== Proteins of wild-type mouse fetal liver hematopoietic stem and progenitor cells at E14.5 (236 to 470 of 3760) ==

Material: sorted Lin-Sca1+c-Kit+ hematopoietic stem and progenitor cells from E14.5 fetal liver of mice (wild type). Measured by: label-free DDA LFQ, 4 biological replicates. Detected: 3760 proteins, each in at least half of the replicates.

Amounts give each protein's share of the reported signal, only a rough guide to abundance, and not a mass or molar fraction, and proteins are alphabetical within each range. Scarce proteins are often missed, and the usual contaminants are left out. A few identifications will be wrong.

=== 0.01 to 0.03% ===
gene	name
Abca1	Phospholipid-transporting ATPase ABCA1
Acaa1a	3-ketoacyl-CoA thiolase A, peroxisomal
Acat1	Acetyl-CoA acetyltransferase, mitochondrial
Acly	ATP-citrate synthase
Acox2	Peroxisomal acyl-coenzyme A oxidase 2
Ahcy	Adenosylhomocysteinase
Ak2	Adenylate kinase 2, mitochondrial
Akr1b1	Aldo-keto reductase family 1 member B1
Alyref	THO complex subunit 4
Anxa2	Annexin A2
Arf1/Arf3	ADP-ribosylation factor 1
Arpc4	Actin-related protein 2/3 complex subunit 4
Atp1a1	Sodium/potassium-transporting ATPase subunit alpha-1
Atp2a2	Sarcoplasmic/endoplasmic reticulum calcium ATPase 2
Atp5f1c	ATP synthase F(1) complex subunit gamma, mitochondrial
Atp5f1d	ATP synthase F(1) complex subunit delta, mitochondrial
Atp5mf	ATP synthase F(0) complex subunit f, mitochondrial
Atp5pd	ATP synthase peripheral stalk subunit d, mitochondrial
C1qbp	Complement component 1 Q subcomponent-binding protein, mitochondrial
Ca2	Carbonic anhydrase 2
Cad	Multifunctional protein CAD
Cand1	Cullin-associated NEDD8-dissociated protein 1
Cap1	Adenylyl cyclase-associated protein 1
Caprin1	Caprin-1
Capzb	F-actin-capping protein subunit beta
Cbx5	Chromobox protein homolog 5
Cdc37	Hsp90 co-chaperone Cdc37
Cdc42	Cell division control protein 42 homolog
Clic1	Chloride intracellular channel protein 1
Cotl1	Coactosin-like protein
Cox5a	Cytochrome c oxidase subunit 5A, mitochondrial
Cox5b	Cytochrome c oxidase subunit 5B, mitochondrial
Ctsb	Cathepsin B
Cycs	Cytochrome c, somatic
Dars1	Aspartate--tRNA ligase, cytoplasmic
Ddx17	Probable ATP-dependent RNA helicase DDX17
Ddx21	Nucleolar RNA helicase 2
Ddx39a	ATP-dependent RNA helicase DDX39A
Dek	Protein DEK
Dnaja1	DnaJ homolog subfamily A member 1
Echs1	Enoyl-CoA hydratase, mitochondrial
Eci1	Enoyl-CoA delta isomerase 1, mitochondrial
Eif2s1	Eukaryotic translation initiation factor 2 subunit 1
Eif2s2	Eukaryotic translation initiation factor 2 subunit 2
Eif3a	Eukaryotic translation initiation factor 3 subunit A
Eif3c	Eukaryotic translation initiation factor 3 subunit C
Eif4h	Eukaryotic translation initiation factor 4H
Erh	Enhancer of rudimentary homolog
Exoc3	Exocyst complex component 3
Farsa	Phenylalanine--tRNA ligase alpha subunit
Fasn	Fatty acid synthase
Fau	Ubiquitin-like FUBI-ribosomal protein eS30 fusion protein
Fbl	rRNA 2'-O-methyltransferase fibrillarin
Fermt3	Fermitin family homolog 3
Fh	Fumarate hydratase, mitochondrial
Fkbp4	Peptidyl-prolyl cis-trans isomerase FKBP4
Flnb	Filamin-B
Fnip2	Folliculin-interacting protein 2
Fth1	Ferritin heavy chain
Fus	RNA-binding protein FUS
G3bp1	Ras GTPase-activating protein-binding protein 1
Gnai2	Guanine nucleotide-binding protein G(i) subunit alpha-2
Gpr107	Protein GPR107
Gulo	L-gulonolactone oxidase
H1-3	Histone H1.3
Hdgf	Hepatoma-derived growth factor
Hmgn2	Non-histone chromosomal protein HMG-17
Hyou1	Hypoxia up-regulated protein 1
Igf2bp1	Insulin-like growth factor 2 mRNA-binding protein 1
Igf2bp3	Insulin-like growth factor 2 mRNA-binding protein 3
Immt	MICOS complex subunit Mic60
Ipo5	Importin-5
Iqgap1	Ras GTPase-activating-like protein IQGAP1
Krt20	Keratin, type I cytoskeletal 20
Lbr	Delta(14)-sterol reductase LBR
Lcat	Phosphatidylcholine-sterol acyltransferase
Lin54	Protein lin-54 homolog
Lrp5	Low-density lipoprotein receptor-related protein 5
Lrpprc	Leucine-rich PPR motif-containing protein, mitochondrial
Lrrc59	Leucine-rich repeat-containing protein 59
Luc7l3	Luc7-like protein 3
Matr3	Matrin-3
Mcm2	DNA replication licensing factor MCM2
Mcm4	DNA replication licensing factor MCM4
Mcm5	DNA replication licensing factor MCM5
Mcm6	DNA replication licensing factor MCM6
Mcm7	DNA replication licensing factor MCM7
Mthfd1	C-1-tetrahydrofolate synthase, cytoplasmic
Mthfd1l	Monofunctional C1-tetrahydrofolate synthase, mitochondrial
Naca	Nascent polypeptide-associated complex subunit alpha, muscle-specific form
Nasp	Nuclear autoantigenic sperm protein
Ndufa10	NADH dehydrogenase [ubiquinone] 1 alpha subcomplex subunit 10, mitochondrial
Nme2	Nucleoside diphosphate kinase B
Nop56	Nucleolar protein 56
Paics	Bifunctional phosphoribosylaminoimidazole carboxylase/phosphoribosylaminoimidazole succinocarboxamide synthetase
Park7	Parkinson disease protein 7 homolog
Pebp1	Phosphatidylethanolamine-binding protein 1
Pgam1	Phosphoglycerate mutase 1
Pgd	6-phosphogluconate dehydrogenase, decarboxylating
Ppp1ca	Serine/threonine-protein phosphatase PP1-alpha catalytic subunit
Ppp2ca/Ppp2cb	Serine/threonine-protein phosphatase 2A catalytic subunit alpha isoform
Prdx4	Peroxiredoxin-4
Prpf19	Pre-mRNA-processing factor 19
Prpf4	U4/U6 small nuclear ribonucleoprotein Prp4
Psma1	Proteasome subunit alpha type-1
Psma4	Proteasome subunit alpha type-4
Psma7	Proteasome subunit alpha type-7
Psmb2	Proteasome subunit beta type-2
Psmc3	26S proteasome regulatory subunit 6A
Psmd11	26S proteasome non-ATPase regulatory subunit 11
Psme1	Proteasome activator complex subunit 1
Psme2	Proteasome activator complex subunit 2
Ptpn6	Tyrosine-protein phosphatase non-receptor type 6
Q91Z58	Uncharacterized protein C6orf132 homolog
Rab1a	Ras-related protein Rab-1A
Rab1b	Ras-related protein Rab-1B
Rab7a	Ras-related protein Rab-7a
Ranbp1	Ran-specific GTPase-activating protein
Rars1	Arginine--tRNA ligase, cytoplasmic
Rbbp7	Histone-binding protein RBBP7
Rbm3	RNA-binding protein 3
Rbmx	RNA-binding motif protein, X chromosome
Rbp1	Retinol-binding protein 1
Rcc2	Protein RCC2
Rhoa	Transforming protein RhoA
Rpl10a	Large ribosomal subunit protein uL1
Rpl11	Large ribosomal subunit protein uL5
Rpl13a	Large ribosomal subunit protein uL13
Rpl18a	Large ribosomal subunit protein eL20
Rpl19	Large ribosomal subunit protein eL19
Rpl23a	Large ribosomal subunit protein uL23
Rpl24	Large ribosomal subunit protein eL24
Rpl26	Large ribosomal subunit protein uL24
Rpl28	Large ribosomal subunit protein eL28
Rpl31	Large ribosomal subunit protein eL31
Rpl32	Large ribosomal subunit protein eL32
Rpl35	Large ribosomal subunit protein uL29
Rpl38	Large ribosomal subunit protein eL38
Rpl5	Large ribosomal subunit protein uL18
Rpl9	Large ribosomal subunit protein uL6
Rps10	Small ribosomal subunit protein eS10
Rps11	Small ribosomal subunit protein uS17
Rps13	Small ribosomal subunit protein uS15
Rps15	Small ribosomal subunit protein uS19
Rps16	Small ribosomal subunit protein uS9
Rps20	Small ribosomal subunit protein uS10
Rps21	Small ribosomal subunit protein eS21
Rps23	Small ribosomal subunit protein uS12
Rps27	Small ribosomal subunit protein eS27
Ruvbl2	RuvB-like 2
Septin2	Septin-2
Serbp1	SERPINE1 mRNA-binding protein 1
Serpinb2	Plasminogen activator inhibitor 2, macrophage
Sh3bgrl3	SH3 domain-binding glutamic acid-rich-like protein 3
Skp1	S-phase kinase-associated protein 1
Snd1	Staphylococcal nuclease domain-containing protein 1
Snrnp200	U5 small nuclear ribonucleoprotein 200 kDa helicase
Snrpd3	Small nuclear ribonucleoprotein Sm D3
Snu13	NHP2-like protein 1
Sod1	Superoxide dismutase [Cu-Zn]
Spg7	Mitochondrial inner membrane m-AAA protease component paraplegin
Sptan1	Spectrin alpha chain, non-erythrocytic 1
Sptbn1	Spectrin beta chain, non-erythrocytic 1
Srsf2	Serine/arginine-rich splicing factor 2
Srsf3	Serine/arginine-rich splicing factor 3
Ssb	Lupus La protein homolog
Stmn1	Stathmin
Sumo2/Sumo3	Small ubiquitin-related modifier 2
Supt16h	FACT complex subunit SPT16
Syncrip	Heterogeneous nuclear ribonucleoprotein Q
Taldo1	Transaldolase
Tbca	Tubulin-specific chaperone A
Tecr	Very-long-chain enoyl-CoA reductase
Tmed10	Transmembrane emp24 domain-containing protein 10
Tmpo	Lamina-associated polypeptide 2, isoforms alpha/zeta
Tomm20	Mitochondrial import receptor subunit TOM20 homolog
Top2a	DNA topoisomerase 2-alpha
Tpm3	Tropomyosin alpha-3 chain
Tpr	Nucleoprotein TPR
Tra2b	Transformer-2 protein homolog beta
Trap1	Heat shock protein 75 kDa, mitochondrial
Tufm	Elongation factor Tu, mitochondrial
Txndc5	Thioredoxin domain-containing protein 5
Tyw5	tRNA wybutosine-synthesizing protein 5
Ube2i	SUMO-conjugating enzyme UBC9
Uqcr10	Cytochrome b-c1 complex subunit 9
Vars1	Valine--tRNA ligase
Xpo6	Exportin-6
Ywhag	14-3-3 protein gamma
Ywhah	14-3-3 protein eta
Zyg11b	Protein zyg-11 homolog B

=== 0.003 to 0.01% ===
symbol	description
Acadl	Long-chain specific acyl-CoA dehydrogenase, mitochondrial
Actr2	Actin-related protein 2
Apex1	DNA repair nuclease/redox regulator APEX1
Api5	Apoptosis inhibitor 5
Atp5mg	ATP synthase F(0) complex subunit g, mitochondrial
Banf1	Barrier-to-autointegration factor
Blmh	Bleomycin hydrolase
Cacybp	Calcyclin-binding protein
Capg	Macrophage-capping protein
Cox6b1	Cytochrome c oxidase subunit 6B1
Dlat	Dihydrolipoyllysine-residue acetyltransferase component of pyruvate dehydrogenase complex, mitochondrial
Dnaja2	DnaJ homolog subfamily A member 2
Dpyd	Dihydropyrimidine dehydrogenase [NADP(+)]
Eif1	Eukaryotic translation initiation factor 1
Etfb	Electron transfer flavoprotein subunit beta
Fkbp3	Peptidyl-prolyl cis-trans isomerase FKBP3
Hdac1	Histone deacetylase 1
Hnrnpul2	Heterogeneous nuclear ribonucleoprotein U-like protein 2
Hydin	Hydrocephalus-inducing protein
Mtap	S-methyl-5'-thioadenosine phosphorylase
Myh14	Myosin-14
Nap1l4	Nucleosome assembly protein 1-like 4
Ndufb5	NADH dehydrogenase [ubiquinone] 1 beta subcomplex subunit 5, mitochondrial
Numa1	Nuclear mitotic apparatus protein 1
Parp1	Poly [ADP-ribose] polymerase 1
Pdhb	Pyruvate dehydrogenase E1 component subunit beta, mitochondrial
Prdx5	Peroxiredoxin-5, mitochondrial
Psma6	Proteasome subunit alpha type-6
Psmc6	26S proteasome regulatory subunit 10B
Psmd2	26S proteasome non-ATPase regulatory subunit 2
Ptprf	Receptor-type tyrosine-protein phosphatase F
Rab14	Ras-related protein Rab-14
Rpl10/Rpl10l	Large ribosomal subunit protein uL16
Rps15a	Small ribosomal subunit protein uS8
Rps26	Small ribosomal subunit protein eS26
Rrm1	Ribonucleoside-diphosphate reductase large subunit
Rsl1d1	Ribosomal L1 domain-containing protein 1
Srsf7	Serine/arginine-rich splicing factor 7
Ssrp1	FACT complex subunit SSRP1
Suclg2	Succinate--CoA ligase [GDP-forming] subunit beta, mitochondrial
Uba2	SUMO-activating enzyme subunit 2
Uqcrh	Cytochrome b-c1 complex subunit 6, mitochondrial
Ybx1	Y-box-binding protein 1
Zp2	Zona pellucida sperm-binding protein 2